Title: Bacillus subtilis gntR (Gluconate operon transcriptional repressor) [P10585]

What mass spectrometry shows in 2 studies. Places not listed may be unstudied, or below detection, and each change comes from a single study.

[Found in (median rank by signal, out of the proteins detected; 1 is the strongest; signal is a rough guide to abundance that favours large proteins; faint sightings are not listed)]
• cultured cells — no. 1300 of 2200 (1 study)

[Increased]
• ymcA deletion vs wild type, late exponential phase — Bacillus subtilis 168 cells grown in LB — 1.6x (n=4)

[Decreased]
• 3% ethanol (60 min) vs untreated, in rsbRA/rsbS stop-codon strain — Bacillus subtilis PY79 cells with stop codons in rsbRA and rsbS and deletion of other stressosome components — quantified only in Stop untreated (n=3)